**BAG family molecular chaperone regulator 1B (bag102), Schizosaccharomyces pombe [O59739]**

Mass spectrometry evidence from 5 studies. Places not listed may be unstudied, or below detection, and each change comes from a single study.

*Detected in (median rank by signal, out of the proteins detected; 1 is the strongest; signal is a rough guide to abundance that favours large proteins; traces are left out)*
- cultured cells: rank 800 of 1800 (4 studies, 680 to 960)

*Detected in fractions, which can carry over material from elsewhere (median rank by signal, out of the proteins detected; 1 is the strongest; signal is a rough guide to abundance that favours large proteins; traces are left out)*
- cultured cells, culture medium: rank 440 of 2800 (1 study)

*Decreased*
- culture medium of Schizosaccharomyces pombe cells grown in defined synthetic medium for 12 h; phosphate starvation for 12 h vs phosphate-replete medium: 1.6× (n=3)